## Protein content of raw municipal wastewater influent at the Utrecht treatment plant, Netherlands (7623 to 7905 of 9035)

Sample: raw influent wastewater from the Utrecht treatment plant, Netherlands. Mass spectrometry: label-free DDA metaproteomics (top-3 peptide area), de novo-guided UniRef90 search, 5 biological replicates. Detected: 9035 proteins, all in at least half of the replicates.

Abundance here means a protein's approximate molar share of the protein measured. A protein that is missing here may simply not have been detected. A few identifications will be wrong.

gene or accession	protein	matched species	amount (ppm)	found in
A0A7X6YPS8	Small ribosomal subunit protein uS7		3.1	4/5
A0A9D6C6T3	Chaperonin GroEL		3	4/5
UniRef90_UPI001C121F52	polyribonucleotide nucleotidyltransferase		3	5/5
pckA	Phosphoenolpyruvate carboxykinase (ATP)	Oribacterium parvum	3	5/5
pnp	Polyribonucleotide nucleotidyltransferase	Ectopseudomonas mendocina	3	5/5
A0A412CPP0	Elongation factor Tu		3	5/5
tuf	Elongation factor Tu	Bacteroides ovatus	3	5/5
A0A412BQL5	Elongation factor Tu		3	5/5
groL	Chaperonin GroEL	Massilia forsythiae	3	5/5
D3IDH3	DNA-directed RNA polymerase subunit beta		3	4/5
LPB137_07515	Ribosomal subunit interface protein	Poseidonibacter parvus	3	4/5
groEL_3	Molecular chaperone GroEL	Neisseria gonorrhoeae	3	4/5
ilvD	Dihydroxy-acid dehydratase	Azotobacter vinelandii	3	5/5
flaB	Flagellin	Aliarcobacter cryaerophilus	3	3/5
FDF74_10245	NADH peroxidase	Clostridium niameyense	3	4/5
IC796_18885	YadA-like family protein	Acinetobacter seifertii	3	5/5
FXF36_09905	Sugar ABC transporter substrate-binding protein	Pseudobutyrivibrio xylanivorans	3	5/5
UniRef100_UPI0026E21F79	elongation factor Tu		3	5/5
GLUB4	Glutelin type-B 4	Oryza sativa	3	5/5
gap	Glyceraldehyde-3-phosphate dehydrogenase	Avrilella dinanensis	3	5/5
A0A2S7JT19	Isocitrate dehydrogenase		3	4/5
yiaY	Alcohol dehydrogenase	Rhodopseudomonas palustris	3	5/5
F2DY33	Histone H4	Hordeum vulgare	3	5/5
RUMCAL_02233	Dockerin type I repeat-containing domain protein	Ruminococcus callidus	3	3/5
UniRef90_UPI000555CF31	alpha-ketoacid dehydrogenase subunit beta		3	5/5
UniRef90_UPI0023E24A38	cadherin-related family member 5 isoform X5		3	5/5
A0A928LIR5	Elongation factor Tu		3	5/5
UniRef90_UPI00129229AA	catechol 2 3-dioxygenase		3	3/5
UniRef100_UPI0008259CE6	major outer membrane protein		3	5/5
ilvC	Ketol-acid reductoisomerase (NADP(+))	Streptococcus thermophilus	3	5/5
UniRef100_UPI00148B14BD	pyruvate kinase PykF		3	5/5
C3L50_06645	TonB-dependent receptor	Flavobacterium alvei	3	5/5
rplF	Large ribosomal subunit protein uL6	Halarcobacter anaerophilus	3	5/5
Tola_0881	Formate acetyltransferase	Tolumonas auensis	3	5/5
UniRef90_UPI002ACD2F9D	Sec-dependent nitrous-oxide reductase		3	5/5
adhE_2	Aldehyde-alcohol dehydrogenase	Lachnospira eligens	3	5/5
UniRef90_UPI002616024B	outer membrane protein transport protein		3	5/5
A0A0E0LII4	Bifunctional inhibitor/plant lipid transfer protein/seed storage helical domain-containing protein	Oryza punctata	3	5/5
fusA	Elongation factor G	Pseudobacteroides cellulosolvens	3	4/5
A0A2M7FX73	Alkyl hydroperoxide reductase C		3	5/5
LOC106780192	Beta-conglycinin alpha' chain	Vigna radiata	3	5/5
UniRef90_UPI0027318E5F	porin		3	4/5
LOC104910878	IF rod domain-containing protein	Meleagris gallopavo	3	5/5
A0A1Y5DM60	Aconitate hydratase		3	3/5
pckA	Phosphoenolpyruvate carboxykinase (ATP)	Riemerella anatipestifer	3	5/5
R7GF11	Elongation factor Tu		2.9	5/5
A0A8C2SHY8	Peptidase S1 domain-containing protein	Capra hircus	2.9	5/5
HMPREF9944_00488	Transketolase-like pyrimidine-binding domain-containing protein	Segatella maculosa	2.9	5/5
A0A9D5R1U5	Glutamate dehydrogenase		2.9	4/5
tuf	Elongation factor Tu	Isachenkonia alkalipeptolytica	2.9	5/5
J1M35_15045	OmpA family protein	Ottowia testudinis	2.9	5/5
A0A939VNZ8	Small ribosomal subunit protein uS15		2.9	5/5
UniRef90_UPI0026EFEA57	alkyl hydroperoxide reductase subunit F		2.9	5/5
AcdelDRAFT_3977	Alkyl hydroperoxide reductase F subunit	Acidovorax delafieldii	2.9	5/5
Fjoh_2711	SusC-like TonB-dependent receptor	Flavobacterium johnsoniae	2.9	5/5
rplE	Large ribosomal subunit protein uL5	Arcobacter caeni	2.9	5/5
A0A369VMU7	Ribonuclease E		2.9	5/5
A0A258NFI7	Ribonuclease E		2.9	5/5
UniRef90_UPI000F085B24	OmpA family protein		2.9	4/5
dnaK	Chaperone protein DnaK	Candidatus Blautia faecigallinarum	2.9	3/5
rplQ	Large ribosomal subunit protein bL17	Candidatus Marinarcus aquaticus	2.9	5/5
SAMN02745977_01257	Amino acid ABC transporter substrate-binding protein PAAT family	Brachymonas denitrificans	2.9	5/5
UniRef90_UPI00243658E1	myosin-1 isoform X2		2.9	5/5
A0A7Y3AWX7	F0F1 ATP synthase subunit alpha		2.9	4/5
hup2	DNA-binding protein HU	Aliarcobacter skirrowii	2.9	4/5
A0A4Q1A3U5	DNA-binding protein		2.9	4/5
A0A366MKW2	HU family DNA-binding protein		2.9	4/5
hup	DNA-binding protein HU	Arcobacter porcinus	2.9	4/5
araA	L-arabinose isomerase	Bifidobacterium adolescentis	2.9	5/5
SAMN02745117_01866	Alkyl hydroperoxide reductase C	Lampropedia hyalina	2.9	5/5
SAMN05660841_02680	Dihydrolipoamide acetyltransferase component of pyruvate dehydrogenase complex	Sphingobacterium nematocida	2.9	4/5
EDC17_102513	Dihydrolipoamide acetyltransferase component of pyruvate dehydrogenase complex	Sphingobacterium alimentarium	2.9	4/5
A0A2I3RIT4	trypsin	Pan troglodytes	2.9	4/5
A0A8C2R7W6	Ig-like domain-containing protein	Capra hircus	2.9	5/5
UniRef90_UPI00272F43E3	porin		2.9	5/5
A0A9E5ZSC4	Citrate synthase		2.9	5/5
UniRef90_UPI0000111D82	IGG1-LAMBDA KOL FAB (HEAVY CHAIN)		2.9	4/5
B0174_10255	Glutamate synthase small subunit	Arcobacter caeni	2.9	4/5
gltD	Glutamate synthase small subunit	Arcobacter acticola	2.9	4/5
UniRef90_UPI001D0208FD	granule-bound starch synthase 1 chloroplastic/amyloplastic isoform X2		2.9	5/5
A0A453QJ58	Starch synthase chloroplastic/amyloplastic	Aegilops tauschii	2.9	5/5
WAXY	Granule-bound starch synthase 1, chloroplastic/amyloplastic	Hordeum vulgare	2.9	5/5
WAXY	Granule-bound starch synthase 1, chloroplastic/amyloplastic	Triticum aestivum	2.9	5/5
A0A494TG03	Phosphate ABC transporter periplasmic phosphate-binding protein		2.9	5/5
A0A7V6JKH0	Fucose isomerase		2.9	4/5
clpB	Chaperone protein ClpB	Duganella sacchari	2.9	5/5
X0S9Q8	30S ribosomal protein S1		2.9	5/5
A0A7U6KQQ8	30S ribosomal protein S1		2.9	5/5
BGLFYP119_00646	Bacterial extracellular solute-binding protein	Blautia glucerasea	2.9	5/5
DQ356_04235	Superoxide dismutase	Chryseobacterium lacus	2.9	5/5
J3CHL1	Chaperonin GroEL		2.9	5/5
fla	Flagellin	Clostridium tyrobutyricum	2.8	4/5
sodB	Superoxide dismutase	Pandoraea pnomenusa	2.8	5/5
UniRef90_UPI00290567C9	flagellin		2.8	5/5
UniRef90_UPI003016A0BF	50S ribosomal protein L9		2.8	4/5
nrdA	Vitamin B12-dependent ribonucleotide reductase	Acinetobacter baumannii	2.8	5/5
A6GNK4	RNA-binding protein Hfq		2.8	4/5
LOC107482675	Elongation factor Tu	Arachis duranensis	2.8	5/5
UniRef90_UPI000370B809	trigger factor		2.8	5/5
atp1	ATP synthase subunit alpha mitochondrial	Sophora flavescens	2.8	5/5
R5DV92	Ketol-acid reductoisomerase (NADP(+))		2.8	5/5
adhE	Aldehyde-alcohol dehydrogenase	Salmonella typhimurium	2.8	4/5
A0A3D4DWI8	Nitrite reductase		2.8	5/5
tpiA	Triosephosphate isomerase	Coprococcus comes	2.8	4/5
UniRef90_UPI001D019E27	D-ribose ABC transporter substrate-binding protein		2.8	5/5
UniRef100_UPI00112F21D9	methyl-accepting chemotaxis protein		2.8	4/5
UniRef100_UPI0016541D6F	polyribonucleotide nucleotidyltransferase		2.8	5/5
A0A564UTC1	Phosphoenolpyruvate carboxykinase		2.8	5/5
fusA	Elongation factor G	Pseudazoarcus pumilus	2.8	5/5
rpsB	Small ribosomal subunit protein uS2	Cruoricaptor ignavus	2.8	5/5
UniRef90_UPI0011DCA82B	TonB-dependent receptor		2.8	5/5
A0A959JKC7	Large ribosomal subunit protein uL6		2.8	5/5
CCGE525_24385	Isocitrate lyase	Rhizobium jaguaris	2.8	5/5
UniRef90_UPI001BCDAF1B	OmpA family protein		2.8	4/5
A0A1C6HHU3	sn-glycerol-3-phosphate import ATP-binding protein UgpC		2.8	5/5
gdhA	Glutamate dehydrogenase	Clostridium vincentii	2.8	3/5
A0A1V2LVL2	Reverse rubrerythrin-1		2.8	4/5
A0A0Q5ZFT6	Alpha-glucan family phosphorylase		2.8	5/5
A0A401I0H6	Flagellin		2.8	4/5
A0A7S5C2S1	IGH c670_heavy_IGHV4-39_IGHD6-13_IGHJ5	Homo sapiens	2.8	4/5
bipA	Large ribosomal subunit assembly factor BipA	Clostridium isatidis	2.8	5/5
rplD	Large ribosomal subunit protein uL4	Trichococcus ilyis	2.8	5/5
A0AA43LQ34	Phosphoribosylformylglycinamidine synthase		2.8	5/5
UniRef90_UPI001D02B5B2	elongation factor Tu		2.8	5/5
UniRef90_UPI002E77E7B6	S-layer homology domain-containing protein		2.8	5/5
UniRef90_UPI002659F3F0	S-layer homology domain-containing protein		2.8	5/5
UniRef90_UPI0026700FD6	hypothetical protein		2.8	5/5
K0IAK3	Extracellular ligand-binding receptor		2.8	4/5
LOC101504144	Basic 7S globulin-like	Cicer arietinum	2.8	5/5
dnaK_2	Chaperone protein DnaK	Flavobacterium bizetiae	2.8	4/5
dnaK	Chaperone protein DnaK	Cloacibacterium normanense	2.8	5/5
A0A1H2G7P8	Isocitrase		2.8	4/5
ahpC	Alkyl hydroperoxide reductase C	Streptococcus massiliensis	2.8	5/5
LOC123087893	Uncharacterized protein	Triticum aestivum	2.8	5/5
UniRef90_UPI0010308A1D	ABC transporter substrate-binding protein		2.8	4/5
A0A927VKK6	Small ribosomal subunit protein uS5		2.8	5/5
atpA	ATP synthase subunit alpha	Roseburia hominis	2.8	4/5
rplS	Large ribosomal subunit protein bL19	Pseudomonas entomophila	2.8	5/5
atpA2	ATP synthase subunit alpha mitochondrial	Symbiodinium necroappetens	2.8	4/5
KAM348_27850	Alkaline phosphatase	Aeromonas caviae	2.7	5/5
UniRef100_UPI002B462034	alkaline phosphatase		2.7	5/5
UniRef100_UPI00227EDDBA	alkaline phosphatase		2.7	5/5
UniRef100_UPI0024118A42	alkaline phosphatase		2.7	5/5
UniRef100_UPI001B31B1FD	alkaline phosphatase		2.7	5/5
UniRef100_UPI0015DF970B	alkaline phosphatase		2.7	5/5
rpsC	Small ribosomal subunit protein uS3	Clostridium cellulovorans	2.7	3/5
X0QH87	enoyl-CoA hydratase		2.7	5/5
porB_2	Porin	Neisseria canis	2.7	5/5
aceE	Pyruvate dehydrogenase E1 component	Melaminivora suipulveris	2.7	5/5
UniRef90_UPI001FAF144C	methylmalonyl-CoA mutase		2.7	5/5
pgk	Phosphoglycerate kinase	Hoylesella marshii	2.7	4/5
UniRef90_UPI00242015AA	chaperonin GroEL		2.7	4/5
MTR67_050516	phosphoenolpyruvate carboxykinase (ATP)	Solanum verrucosum	2.7	5/5
LOC107322045	Myosin heavy chain skeletal muscle adult-like	Coturnix japonica	2.7	5/5
tpiA	Triosephosphate isomerase	Roseburia faecis	2.7	5/5
gapA	Glyceraldehyde-3-phosphate dehydrogenase	Candidatus Providencia siddallii	2.7	5/5
CJ669_07200	Nitrite reductase	Aliarcobacter cryaerophilus	2.7	4/5
dnaK	Chaperone protein DnaK	Hylemonella gracilis	2.7	4/5
pnp	Polyribonucleotide nucleotidyltransferase	Zhouia amylolytica	2.7	4/5
UniRef90_UPI00257AD7D2	L-fucose isomerase		2.7	4/5
A0A373KNJ9	SipW-cognate class signal peptide		2.7	5/5
RPE_4405	Pyruvate phosphate dikinase	Rhodopseudomonas palustris	2.7	5/5
R5P7Z3	Gluconate 5-dehydrogenase (5-keto-D-gluconate 5-reductase)		2.7	5/5
F7D20_03665	Gluconate 5-dehydrogenase	Segatella copri	2.7	5/5
atpA	ATP synthase subunit alpha	Streptobacillus moniliformis	2.7	3/5
A0A9E0EN00	Large ribosomal subunit protein uL23		2.7	5/5
A0A255SZJ6	Phosphoenolpyruvate carboxykinase (ATP)		2.7	5/5
GAPDHS	Glyceraldehyde-3-phosphate dehydrogenase, testis-specific	Homo sapiens	2.7	5/5
UniRef90_UPI00082BEDCA	TRAP transporter substrate-binding protein		2.7	5/5
A0A1B3PPK3	Bacterial extracellular solute-binding s 3 family protein		2.7	4/5
A0A927U379	Flagellin		2.7	3/5
A0A7S5C5H5	IGH c4047_heavy_IGHV3-23_IGHD3-10_IGHJ5	Homo sapiens	2.7	5/5
A0A431HFU0	Large ribosomal subunit protein uL5		2.7	5/5
A0A9E0KDZ5	Rid family detoxifying hydrolase		2.7	5/5
UniRef90_UPI0028E82E4D	OmpA family protein		2.7	4/5
UniRef90_UPI0005A66F96	flagellin		2.7	5/5
DES41_109338	Flagellin	Pseudorhodoferax soli	2.7	5/5
UniRef90_UPI0028E31FB9	flagellin		2.7	5/5
UniRef90_UPI00242D4218	flagellin		2.7	5/5
UniRef90_UPI0026DB9D14	flagellin		2.7	5/5
UniRef90_UPI00289B7017	flagellin		2.7	5/5
HUK68_17315	Flagellin	Comamonas antarctica	2.7	5/5
UniRef90_UPI001E2E4810	flagellin		2.7	5/5
BN948_04703	Flagellin	Hydrogenophaga intermedia	2.7	5/5
UniRef90_UPI0019580881	flagellin		2.7	5/5
UniRef90_UPI0028EF087C	flagellin		2.7	5/5
UniRef90_UPI0028ED53A9	flagellin		2.7	5/5
P608_25550	Flagellin	Comamonas thiooxydans	2.7	5/5
UniRef90_UPI000825A0E9	flagellin		2.7	5/5
UniRef90_UPI0020438B38	flagellin		2.7	5/5
UniRef90_UPI0028EF799D	flagellin		2.7	5/5
HUK68_17290	Flagellin	Comamonas antarctica	2.7	5/5
Premu_1194	Pyruvate ferredoxin/flavodoxin oxidoreductase	Hallella multisaccharivorax	2.7	5/5
A0A2L2WTH8	Pyrophosphate--fructose 6-phosphate 1-phosphotransferase		2.7	4/5
R5Q1H3	Large ribosomal subunit protein bL25		2.7	5/5
pgi	Glucose-6-phosphate isomerase	Agathobacter rectalis	2.7	4/5
G3I71_46470	Elongation factor Tu	Streptomyces sp. SID12501	2.7	5/5
A0A928IEP4	Triosephosphate isomerase		2.7	5/5
tuf	Elongation factor Tu	Oceanivirga miroungae	2.7	5/5
UniRef100_UPI0021B19B1E	formate dehydrogenase subunit alpha		2.7	4/5
NGX11_03730	Formate dehydrogenase subunit alpha	Aliarcobacter cryaerophilus	2.7	4/5
RJG58_05605	Formate dehydrogenase subunit alpha	Arcobacter sp. AZ-2023	2.7	4/5
RJG51_10935	Formate dehydrogenase subunit alpha	Arcobacter sp. AZ-2023	2.7	4/5
RMQ68_07020	Formate dehydrogenase subunit alpha	Arcobacter sp. AZ-2023	2.7	4/5
E2I14_18265	GTP-binding protein	Sapientia aquatica	2.7	5/5
pgk	Phosphoglycerate kinase	[Clostridium] polysaccharolyticum	2.7	3/5
UniRef90_UPI00189C145C	Ig-like domain-containing protein		2.7	3/5
LeA1	N-terminal incomplete legumin A1 pre-pro-polypeptide	Vicia faba	2.7	5/5
A0A1Q6H0T8	Phosphoserine aminotransferase		2.7	5/5
gutB	(R R)-butanediol dehydrogenase	Acinetobacter johnsonii	2.7	5/5
UniRef90_UPI0015D14676	zinc-binding dehydrogenase		2.7	5/5
A0A417U0D1	Cysteine synthase		2.6	5/5
serS	Serine--tRNA ligase	Jilunia laotingensis	2.6	4/5
serS	Serine--tRNA ligase	Prevotella heparinolytica	2.6	4/5
HMPREF1981_00408	Serine--tRNA ligase	Bacteroides pyogenes	2.6	4/5
DWY69_12560	IMP dehydrogenase	Eisenbergiella massiliensis	2.6	3/5
A0A940A4T9	Glutamate dehydrogenase		2.6	5/5
UniRef90_UPI00195EEC6F	phosphoglycerate kinase		2.6	5/5
pnp	Polyribonucleotide nucleotidyltransferase	Isobaculum melis	2.6	3/5
R5PFX6	branched-chain-amino-acid transaminase		2.6	5/5
rpoC	DNA-directed RNA polymerase subunit beta'	Hoylesella oralis	2.6	5/5
HMPREF9474_03646	Glutamate dehydrogenase	Clostridium symbiosum	2.6	4/5
R6T921	NIF system FeS cluster assembly NifU N-terminal domain-containing protein		2.6	3/5
por_1	Pyruvate synthase	Collinsella aerofaciens	2.6	4/5
rpoC	DNA-directed RNA polymerase subunit beta'	Malaciobacter molluscorum	2.6	3/5
UniRef90_UPI002728F980	branched-chain amino acid ABC transporter substrate-binding protein		2.6	5/5
DW654_05930	Flagellin	Roseburia inulinivorans	2.6	5/5
A0A2E7L134	Succinate dehydrogenase flavoprotein subunit		2.6	4/5
DW811_04920	Flagellin	Lachnospira eligens	2.6	4/5
UniRef90_UPI001AE8C682	S-layer homology domain-containing protein		2.6	4/5
UniRef100_UPI00112F3FC0	nitrate reductase catalytic subunit NapA		2.6	5/5
JCM15093_984	TonB-dependent receptor	Bacteroides graminisolvens	2.6	4/5
UniRef100_UPI002AA8B1E9	TonB-dependent receptor		2.6	4/5
rpsE	Small ribosomal subunit protein uS5	Psychrobacter arcticus	2.6	5/5
A0A7Y3EQI5	Enolase		2.6	5/5
fdhGII	Formate dehydrogenase N beta subunit iron-sulfur cluster subunit	Aliarcobacter cibarius	2.6	5/5
UniRef90_UPI00135CB5B5	galactose-6-phosphate isomerase subunit LacB		2.6	5/5
Tola_0035	Porin LamB type	Tolumonas auensis	2.6	5/5
HNR75_002867	Maltoporin	Tolumonas osonensis	2.6	5/5
UniRef90_UPI001F31F2B4	phosphopyruvate hydratase		2.6	5/5
UniRef90_UPI0019194BA4	PRC and DUF2382 domain-containing protein		2.6	4/5
A0A235IB57	Glyceraldehyde-3-phosphate dehydrogenase		2.6	4/5
asd	Aspartate-semialdehyde dehydrogenase	Faecalibacterium duncaniae	2.6	4/5
A0A255TEM8	Orotate phosphoribosyltransferase		2.6	5/5
UniRef90_UPI0006D7FC22	6-phospho-alpha-glucosidase		2.6	5/5
SAMN04487900_11744	Small ribosomal subunit protein bS1	Prevotella communis	2.6	5/5
UniRef90_UPI000B25AD56	hypothetical protein		2.6	5/5
HMPREF9429_00231	Cold-shock DNA-binding domain protein	Megasphaera micronuciformis	2.6	3/5
HMPREF9282_01975	Cold shock-like protein CspD	Veillonella seminalis	2.6	3/5
A0A240ADV3	Flagellin		2.6	4/5
tuf	Elongation factor Tu	Carnobacterium divergens	2.6	4/5
SAMN05216375_11360	S1 motif domain-containing protein	Trichococcus ilyis	2.6	5/5
M72_28851	BIG2 domain-containing protein	Roseburia faecis	2.6	3/5
AC731_018975	Cytochrome C	Thauera humireducens	2.6	4/5
DNK49_19830	Cytochrome c1	Parazoarcus communis	2.6	4/5
GX576_14230	Cytochrome c1	Thauera phenolivorans	2.6	4/5
A0A7S5C1U8	IGH c2663_heavy_IGHV5-51_IGHD3-10_IGHJ4	Homo sapiens	2.6	3/5
purA	Adenylosuccinate synthetase	Bacteroides reticulotermitis	2.6	4/5
A0A975VKD7	OmpA family protein		2.5	5/5
Acav_2372	3-hydroxy-2-methylbutyryl-CoA dehydrogenase	Paracidovorax avenae	2.5	5/5
Rta_24670	Beta-keto-reductase	Ramlibacter tataouinensis	2.5	5/5
UniRef90_UPI00195940BD	3-hydroxyacyl-CoA dehydrogenase		2.5	5/5
Veis_2552	Short-chain dehydrogenase/reductase SDR	Verminephrobacter eiseniae	2.5	5/5
A0A0R0MFK2	3-hydroxy-2-methylbutyryl-CoA dehydrogenase		2.5	5/5
fabG3	3-alpha-(Or 20-beta)-hydroxysteroid dehydrogenase	Comamonas aquatica	2.5	5/5
Alide2_3278	3-hydroxy-2-methylbutyryl-CoA dehydrogenase	Alicycliphilus denitrificans	2.5	5/5
UniRef90_UPI001B322BF7	3-hydroxyacyl-CoA dehydrogenase		2.5	5/5
A0A1D2S7J7	3-hydroxy-2-methylbutyryl-CoA dehydrogenase		2.5	5/5
UniRef90_UPI0023DC99DB	3-hydroxyacyl-CoA dehydrogenase		2.5	5/5
A0A1J5BTG0	3-hydroxyacyl-CoA dehydrogenase		2.5	5/5
UniRef90_UPI0028A5FC3F	3-hydroxyacyl-CoA dehydrogenase		2.5	5/5
A0A4Q3KE29	3-hydroxyacyl-CoA dehydrogenase		2.5	5/5
BLL52_3535	Short chain dehydrogenase family protein	Rhodoferax antarcticus	2.5	5/5
A0A0X8GNK7	Large ribosomal subunit protein uL6		2.5	4/5
UniRef90_UPI0004299E7D	molecular chaperone DnaK		2.5	5/5
UniRef90_UPI00036640E5	triose-phosphate isomerase		2.5	5/5
rplM	Large ribosomal subunit protein uL13	Trichococcus ilyis	2.5	4/5
A0A940AEN8	3-hydroxyacyl-CoA dehydrogenase family protein		2.5	5/5
UniRef90_UPI00257D69D1	GTP-binding protein		2.5	5/5
UniRef90_UPI001C09121B	Phasin		2.5	4/5
UniRef90_UPI0028AD4C26	NAD(P)-dependent oxidoreductase		2.5	5/5
UniRef90_UPI0003FC0D7C	chaperonin GroEL		2.5	5/5
narH	Nitrate reductase subunit beta	Piscinibacter terrae	2.5	5/5